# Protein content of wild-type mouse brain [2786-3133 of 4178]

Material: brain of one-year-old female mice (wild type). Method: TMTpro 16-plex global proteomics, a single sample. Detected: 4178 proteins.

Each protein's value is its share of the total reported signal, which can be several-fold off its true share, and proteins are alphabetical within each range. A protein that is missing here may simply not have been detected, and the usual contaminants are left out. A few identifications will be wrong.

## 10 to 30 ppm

| Gene name | Protein name |
| --- | --- |
| Abcb10 | ATP-binding cassette sub-family B member 10, mitochondrial |
| Abcb6 | ATP-binding cassette sub-family B member 6 |
| Abhd16a | Phosphatidylserine lipase ABHD16A |
| Acot8 | Acyl-coenzyme A thioesterase 8 |
| Acsm5 | Acyl-coenzyme A synthetase ACSM5, mitochondrial |
| Adgre5 | Adhesion G protein-coupled receptor E5 |
| Agfg2 | Arf-GAP domain and FG repeat-containing protein 2 |
| Ago2 | Protein argonaute-2 |
| Akap7 | A-kinase anchor protein 7 isoform gamma |
| Akr1c18 | Aldo-keto reductase family 1 member C18 |
| Akt2 | RAC-beta serine/threonine-protein kinase |
| Aldh3b1 | Aldehyde dehydrogenase family 3 member B1 |
| Alg1 | Chitobiosyldiphosphodolichol beta-mannosyltransferase |
| Alyref | THO complex subunit 4 |
| Ampd3 | AMP deaminase 3 |
| Ankmy2 | Ankyrin repeat and MYND domain-containing protein 2 |
| Ap3s1 | AP-3 complex subunit sigma-1 |
| Apbb1ip | Amyloid beta A4 precursor protein-binding family B member 1-interacting protein |
| Aprt | Adenine phosphoribosyltransferase |
| Arhgap17 | Rho GTPase-activating protein 17 |
| Arhgef6 | Rho guanine nucleotide exchange factor 6 |
| Arl15 | ADP-ribosylation factor-like protein 15 |
| Arsb | Arylsulfatase B |
| Atcay | Caytaxin |
| Atpaf1 | ATP synthase mitochondrial F1 complex assembly factor 1 |
| Atrx | Transcriptional regulator ATRX |
| Avl9 | Late secretory pathway protein AVL9 homolog |
| Bag1 | BAG family molecular chaperone regulator 1 |
| Bcap29 | B-cell receptor-associated protein 29 |
| Bcar1 | Breast cancer anti-estrogen resistance protein 1 |
| Bcas3 | BCAS3 microtubule associated cell migration factor |
| Bcr | Breakpoint cluster region protein |
| Bcs1l | Mitochondrial chaperone BCS1 |
| Bicd2 | Protein bicaudal D homolog 2 |
| Bpnt2 | Golgi-resident adenosine 3',5'-bisphosphate 3'-phosphatase |
| Btbd8 | BTB/POZ domain-containing protein 8 |
| C1qc | Complement C1q subcomponent subunit C |
| Ca14 | Carbonic anhydrase 14 |
| Cacna1a | Voltage-dependent P/Q-type calcium channel subunit alpha-1A |
| Cacna2d3 | Voltage-dependent calcium channel subunit alpha-2/delta-3 |
| Casp8 | Caspase-8 |
| Ccar1 | Cell division cycle and apoptosis regulator protein 1 |
| Ccny | Cyclin-Y |
| Cep131 | Centrosomal protein of 131 kDa |
| Cfap36 | Cilia- and flagella-associated protein 36 |
| Cfap418 | Cilia- and flagella-associated protein 418 |
| Cgnl1 | Cingulin-like protein 1 |
| Chmp3 | Charged multivesicular body protein 3 |
| Clmn | Calmin |
| Clpx | ATP-dependent clpX-like chaperone, mitochondrial |
| Cnpy2 | Protein canopy homolog 2 |
| Cobll1 | Cordon-bleu protein-like 1 |
| Col15a1 | Collagen alpha-1(XV) chain |
| Commd3 | COMM domain-containing protein 3 |
| Cox7a2l | Cytochrome c oxidase subunit 7A2-like, mitochondrial |
| Cpa3 | Mast cell carboxypeptidase A |
| Cpsf6 | Cleavage and polyadenylation specificity factor subunit 6 |
| Crbn | Protein cereblon |
| Crocc | Rootletin |
| Cspg5 | Chondroitin sulfate proteoglycan 5 |
| Cstf3 | Cleavage stimulation factor subunit 3 |
| Ctsf | Cathepsin F |
| Ctss | Cathepsin S |
| Cyp2j5 | Cytochrome P450 2J5 |
| Cyp3a13 | Cytochrome P450 3A13 |
| Cyp4f14 | Leukotriene-B4 omega-hydroxylase 3 |
| Daam1 | Disheveled-associated activator of morphogenesis 1 |
| Daam2 | Disheveled-associated activator of morphogenesis 2 |
| Dab2ip | Disabled homolog 2-interacting protein |
| Dctn4 | Dynactin subunit 4 |
| Dctn5 | Dynactin subunit 5 |
| Ddx21 | Nucleolar RNA helicase 2 |
| Dennd10 | DENN domain-containing protein 10 |
| Denr | Density-regulated protein |
| Dhrs11 | Dehydrogenase/reductase SDR family member 11 |
| Diablo | Diablo IAP-binding mitochondrial protein |
| Dmxl1 | DmX-like protein 1 |
| Dnajc10 | DnaJ homolog subfamily C member 10 |
| Dnajc9 | DnaJ homolog subfamily C member 9 |
| Dock1 | Dedicator of cytokinesis protein 1 |
| Dock3 | Dedicator of cytokinesis protein 3 |
| Dock9 | Dedicator of cytokinesis protein 9 |
| Dpp7 | Dipeptidyl peptidase 2 |
| Dtx3l | E3 ubiquitin-protein ligase DTX3L |
| Echdc2 | Enoyl-CoA hydratase domain-containing protein 2, mitochondrial |
| Edc4 | Enhancer of mRNA-decapping protein 4 |
| Eef1e1 | Eukaryotic translation elongation factor 1 epsilon-1 |
| Eif2b4 | Translation initiation factor eIF2B subunit delta |
| Elmo2 | Engulfment and cell motility protein 2 |
| Elp1 | Elongator complex protein 1 |
| Emc2 | ER membrane protein complex subunit 2 |
| Emc4 | ER membrane protein complex subunit 4 |
| Emc7 | Endoplasmic reticulum membrane protein complex subunit 7 |
| Endog | Endonuclease G, mitochondrial |
| Enpp4 | Bis(5'-adenosyl)-triphosphatase enpp4 |
| Entpd1 | Ectonucleoside triphosphate diphosphohydrolase 1 |
| Esam | Endothelial cell-selective adhesion molecule |
| Exoc5 | Exocyst complex component 5 |
| Exog | Nuclease EXOG, mitochondrial |
| Fadd | FAS-associated death domain protein |
| Faf2 | FAS-associated factor 2 |
| Fam234a | Protein FAM234A |
| Fbln1 | Fibulin-1 |
| Fcho2 | F-BAR domain only protein 2 |
| Fdx1 | Adrenodoxin, mitochondrial |
| Fetub | Fetuin-B |
| Fhl3 | Four and a half LIM domains protein 3 |
| Fkbp15 | FK506-binding protein 15 |
| Fkbp5 | Peptidyl-prolyl cis-trans isomerase FKBP5 |
| Fmr1 | Fragile X messenger ribonucleoprotein 1 |
| Fry | Protein furry homolog |
| Fyco1 | FYVE and coiled-coil domain-containing protein 1 |
| Galk2 | N-acetylgalactosamine kinase |
| Gbe1 | 1,4-alpha-glucan-branching enzyme |
| Gfus | GDP-L-fucose synthase |
| Gipc1 | PDZ domain-containing protein GIPC1 |
| Glyctk | Glycerate kinase |
| Glyr1 | Cytokine-like nuclear factor N-PAC |
| Golga3 | Golgin subfamily A member 3 |
| Golph3 | Golgi phosphoprotein 3 |
| Gpsm1 | G-protein-signaling modulator 1 |
| Grcc10 | Protein C10 |
| Gria1 | Glutamate receptor 1 |
| Grin1 | Glutamate receptor ionotropic, NMDA 1 |
| Gtf2f2 | General transcription factor IIF subunit 2 |
| Gtf2i | General transcription factor II-I |
| Gtpbp1 | GTP-binding protein 1 |
| H1-1 | Histone H1.1 |
| Habp4 | Intracellular hyaluronan-binding protein 4 |
| Hdhd5 | Haloacid dehalogenase-like hydrolase domain-containing 5 |
| Hip1 | Huntingtin-interacting protein 1 |
| Hopx | Homeodomain-only protein |
| Hs1bp3 | HCLS1-binding protein 3 |
| Hscb | Iron-sulfur cluster co-chaperone protein HscB |
| Hypk | Huntingtin-interacting protein K |
| Ifi30 | Gamma-interferon-inducible lysosomal thiol reductase |
| Inf2 | Inverted formin-2 |
| Inpp4b | Type II inositol 3,4-bisphosphate 4-phosphatase |
| Inpp5k | Inositol polyphosphate 5-phosphatase K |
| Iqsec2 | IQ motif and SEC7 domain-containing protein 2 |
| Irgq | Immunity-related GTPase family Q protein |
| Itfg1 | T-cell immunomodulatory protein |
| Itga2b | Integrin alpha-IIb |
| Itga3 | Integrin alpha-3 |
| Jchain | Immunoglobulin J chain |
| Jph1 | Junctophilin-1 |
| Jpt2 | Jupiter microtubule associated homolog 2 |
| Kcmf1 | E3 ubiquitin-protein ligase KCMF1 |
| Klc4 | Kinesin light chain 4 |
| Lamtor1 | Ragulator complex protein LAMTOR1 |
| Ldlrap1 | Low density lipoprotein receptor adapter protein 1 |
| Lgals9 | Galectin-9 |
| Limd1 | LIM domain-containing protein 1 |
| Lrrc40 | Leucine-rich repeat-containing protein 40 |
| Lsm14a | Protein LSM14 homolog A |
| Lsm2 | U6 snRNA-associated Sm-like protein LSm2 |
| Lsm6 | U6 snRNA-associated Sm-like protein LSm6 |
| Lyrm4 | LYR motif-containing protein 4 |
| Lztfl1 | Leucine zipper transcription factor-like protein 1 |
| Mapk14 | Mitogen-activated protein kinase 14 |
| Mbd3 | Methyl-CpG-binding domain protein 3 |
| Mbl2 | Mannose-binding protein C |
| Mcf2l | Guanine nucleotide exchange factor DBS |
| Memo1 | Protein MEMO1 |
| Met | Hepatocyte growth factor receptor |
| Mfge8 | Lactadherin |
| Mia2 | Melanoma inhibitory activity protein 2 |
| Mindy2 | Ubiquitin carboxyl-terminal hydrolase MINDY-2 |
| Mon2 | Protein MON2 homolog |
| Mpc1 | Mitochondrial pyruvate carrier 1 |
| Mrc1 | Macrophage mannose receptor 1 |
| Mre11 | Double-strand break repair protein MRE11 |
| Mrpl19 | Large ribosomal subunit protein bL19m |
| Mrpl24 | Large ribosomal subunit protein uL24m |
| Mrpl49 | Large ribosomal subunit protein mL49 |
| Mrpl9 | Large ribosomal subunit protein bL9m |
| Mrps23 | Small ribosomal subunit protein mS23 |
| Mrps35 | Small ribosomal subunit protein mS35 |
| Mrps5 | Small ribosomal subunit protein uS5m |
| Mrps9 | Small ribosomal subunit protein uS9m |
| Msh2 | DNA mismatch repair protein Msh2 |
| mt-Nd2 | NADH-ubiquinone oxidoreductase chain 2 |
| Mta1 | Metastasis-associated protein MTA1 |
| Mtfp1 | Mitochondrial fission process protein 1 |
| Mydgf | Myeloid-derived growth factor |
| Naa35 | N-alpha-acetyltransferase 35, NatC auxiliary subunit |
| Naa50 | N-alpha-acetyltransferase 50 |
| Nae1 | NEDD8-activating enzyme E1 regulatory subunit |
| Nap1l5 | Nucleosome assembly protein 1-like 5 |
| Nasp | Nuclear autoantigenic sperm protein |
| Ndufaf1 | Complex I intermediate-associated protein 30, mitochondrial |
| Nexn | Nexilin |
| Nhlrc2 | NHL repeat-containing protein 2 |
| Nop58 | Nucleolar protein 58 |
| Npepl1 | Probable aminopeptidase NPEPL1 |
| Nsmf | NMDA receptor synaptonuclear signaling and neuronal migration factor |
| Nt5e | 5'-nucleotidase |
| Nubpl | Iron-sulfur cluster transfer protein NUBPL |
| Nudcd3 | NudC domain-containing protein 3 |
| Nup98 | Nuclear pore complex protein Nup98-Nup96 |
| Nutf2 | Nuclear transport factor 2 |
| P01786 | Ig heavy chain V region MOPC 47A |
| Pank4 | 4'-phosphopantetheine phosphatase |
| Pcna | Proliferating cell nuclear antigen |
| Pctp | Phosphatidylcholine transfer protein |
| Pds5a | Sister chromatid cohesion protein PDS5 homolog A |
| Pecam1 | Platelet endothelial cell adhesion molecule |
| Pex5 | Peroxisomal targeting signal 1 receptor |
| Pgrmc2 | Membrane-associated progesterone receptor component 2 |
| Phldb1 | Pleckstrin homology-like domain family B member 1 |
| Pik3r1 | Phosphatidylinositol 3-kinase regulatory subunit alpha |
| Pkn2 | Serine/threonine-protein kinase N2 |
| Plek | Pleckstrin |
| Plscr3 | Phospholipid scramblase 3 |
| Pnkd | Probable thioesterase PNKD |
| Pnpla6 | Patatin-like phospholipase domain-containing protein 6 |
| Polr2h | DNA-directed RNA polymerases I, II, and III subunit RPABC3 |
| Ppcs | Phosphopantothenate--cysteine ligase |
| Ppfibp1 | Liprin-beta-1 |
| Ppig | Peptidyl-prolyl cis-trans isomerase G |
| Ppm1b | Protein phosphatase 1B |
| Ppp1r3a | Protein phosphatase 1 regulatory subunit 3A |
| Ppp6r1 | Serine/threonine-protein phosphatase 6 regulatory subunit 1 |
| Prdx4 | Peroxiredoxin-4 |
| Prkaa1 | 5'-AMP-activated protein kinase catalytic subunit alpha-1 |
| Prom1 | Prominin-1 |
| Prpf31 | U4/U6 small nuclear ribonucleoprotein Prp31 |
| Prpsap1 | Phosphoribosyl pyrophosphate synthase-associated protein 1 |
| Prrc2a | Protein PRRC2A |
| Prxl2b | Prostamide/prostaglandin F synthase |
| Psmb8 | Proteasome subunit beta type-8 |
| Psmf1 | Proteasome inhibitor PI31 subunit |
| Ptgis | Prostacyclin synthase |
| Ptpn9 | Tyrosine-protein phosphatase non-receptor type 9 |
| Ptpre | Receptor-type tyrosine-protein phosphatase epsilon |
| Q9CWU4 | UPF0690 protein C1orf52 homolog |
| Qki | KH domain-containing RNA-binding protein QKI |
| Qprt | Nicotinate-nucleotide pyrophosphorylase [carboxylating] |
| Qsox1 | Sulfhydryl oxidase 1 |
| Rab31 | Ras-related protein Rab-31 |
| Rab32 | Ras-related protein Rab-32 |
| Rab9a | Ras-related protein Rab-9A |
| Rai14 | Ankycorbin |
| Ranbp3 | Ran-binding protein 3 |
| Rasgrf2 | Ras-specific guanine nucleotide-releasing factor 2 |
| Rbbp7 | Histone-binding protein RBBP7 |
| Rbm22 | Pre-mRNA-splicing factor RBM22 |
| Rbp4 | Retinol-binding protein 4 |
| Rmdn2 | Regulator of microtubule dynamics protein 2 |
| Rnf213 | E3 ubiquitin-protein ligase RNF213 |
| Rpa3 | Replication protein A 14 kDa subunit |
| Rpe | Ribulose-phosphate 3-epimerase |
| Rpl14 | Large ribosomal subunit protein eL14 |
| Rprd1b | Regulation of nuclear pre-mRNA domain-containing protein 1B |
| Rraga | Ras-related GTP-binding protein A |
| Rras2 | Ras-related protein R-Ras2 |
| S100a10 | Protein S100-A10 |
| S100a4 | Protein S100-A4 |
| Scai | Protein SCAI |
| Scamp3 | Secretory carrier-associated membrane protein 3 |
| Scrn2 | Secernin-2 |
| Sec16a | Protein transport protein Sec16A |
| Selenom | Selenoprotein M |
| Sema4d | Semaphorin-4D |
| Sephs2 | Selenide, water dikinase 2 |
| Septin10 | Septin-10 |
| Shfl | Shiftless antiviral inhibitor of ribosomal frameshifting protein homolog |
| Shoc2 | Leucine-rich repeat protein SHOC-2 |
| Sin3a | Paired amphipathic helix protein Sin3a |
| Slc16a7 | Monocarboxylate transporter 2 |
| Slc22a2 | Solute carrier family 22 member 2 |
| Slc25a51 | Mitochondrial nicotinamide adenine dinucleotide transporter SLC25A51 |
| Slc2a4 | Solute carrier family 2, facilitated glucose transporter member 4 |
| Slc7a6os | Probable RNA polymerase II nuclear localization protein SLC7A6OS |
| Smarca4 | SWI/SNF-related matrix-associated actin-dependent regulator of chromatin subfamily A member 4 |
| Smarca5 | SWI/SNF-related matrix-associated actin-dependent regulator of chromatin subfamily A member 5 |
| Smarce1 | SWI/SNF-related matrix-associated actin-dependent regulator of chromatin subfamily E member 1 |
| Snrpa1 | U2 small nuclear ribonucleoprotein A' |
| Snw1 | SNW domain-containing protein 1 |
| Snx17 | Sorting nexin-17 |
| Spart | Spartin |
| Spcs3 | Signal peptidase complex subunit 3 |
| Spg21 | Maspardin |
| Srp9 | Signal recognition particle 9 kDa protein |
| Ssbp1 | Single-stranded DNA-binding protein, mitochondrial |
| Stbd1 | Starch-binding domain-containing protein 1 |
| Stk11 | Serine/threonine-protein kinase STK11 |
| Strn | Striatin |
| Stxbp2 | Syntaxin-binding protein 2 |
| Supt16h | FACT complex subunit SPT16 |
| Supv3l1 | ATP-dependent RNA helicase SUPV3L1, mitochondrial |
| Surf1 | Surfeit locus protein 1 |
| Svil | Supervillin |
| Sycn | Syncollin |
| Syk | Tyrosine-protein kinase SYK |
| Sympk | Symplekin |
| Synrg | Synergin gamma |
| Taco1 | Translational activator of cytochrome c oxidase 1 |
| Tapt1 | Transmembrane anterior posterior transformation protein 1 |
| Tecpr1 | Tectonin beta-propeller repeat-containing protein 1 |
| Tefm | Transcription elongation factor, mitochondrial |
| Tgfb1i1 | Transforming growth factor beta-1-induced transcript 1 protein |
| Thbd | Thrombomodulin |
| Thoc3 | THO complex subunit 3 |
| Tigar | Fructose-2,6-bisphosphatase TIGAR |
| Timm29 | Mitochondrial import inner membrane translocase subunit Tim29 |
| Tiprl | TIP41-like protein |
| Tm9sf4 | Transmembrane 9 superfamily member 4 |
| Tomm5 | Mitochondrial import receptor subunit TOM5 homolog |
| Tor1aip1 | Torsin-1A-interacting protein 1 |
| Tor1b | Torsin-1B |
| Tp53bp1 | TP53-binding protein 1 |
| Tprkb | EKC/KEOPS complex subunit Tprkb |
| Trappc11 | Trafficking protein particle complex subunit 11 |
| Trappc13 | Trafficking protein particle complex subunit 13 |
| Trnt1 | CCA tRNA nucleotidyltransferase 1, mitochondrial |
| Trpv2 | Transient receptor potential cation channel subfamily V member 2 |
| Tspan15 | Tetraspanin-15 |
| Tut7 | Terminal uridylyltransferase 7 |
| Txlnb | Beta-taxilin |
| Ubp1 | Upstream-binding protein 1 |
| Ubr1 | E3 ubiquitin-protein ligase UBR1 |
| Ugt1a6 | UDP-glucuronosyltransferase 1A6 |
| Unc45b | Protein unc-45 homolog B |
| Upf2 | Regulator of nonsense transcripts 2 |
| Uqcc2 | Ubiquinol-cytochrome c reductase complex assembly factor 2 |
| Usp8 | Ubiquitin carboxyl-terminal hydrolase 8 |
| Vamp5 | Vesicle-associated membrane protein 5 |
| Vav1 | Proto-oncogene vav |
| Vcpip1 | Deubiquitinating protein VCPIP1 |
| Vmp1 | Vacuole membrane protein 1 |
| Vps11 | Vacuolar protein sorting-associated protein 11 homolog |
| Vps25 | Vacuolar protein-sorting-associated protein 25 |
| Vps33a | Vacuolar protein sorting-associated protein 33A |
| Vps37b | Vacuolar protein sorting-associated protein 37B |
| Vps39 | Vam6/Vps39-like protein |
| Vta1 | Vacuolar protein sorting-associated protein VTA1 homolog |
| Wdfy4 | WD repeat- and FYVE domain-containing protein 4 |
| Wdr18 | WD repeat-containing protein 18 |
| Wdr48 | WD repeat-containing protein 48 |
| Xpo5 | Exportin-5 |
| Xrcc5 | X-ray repair cross-complementing protein 5 |
| Yars2 | Tyrosine--tRNA ligase, mitochondrial |
| Ybx3 | Y-box-binding protein 3 |
| Ythdf3 | YTH domain-containing family protein 3 |
| Zbtb8os | Protein archease |
| Zc3h4 | Zinc finger CCCH domain-containing protein 4 |
| Zc3hav1 | Zinc finger CCCH-type antiviral protein 1 |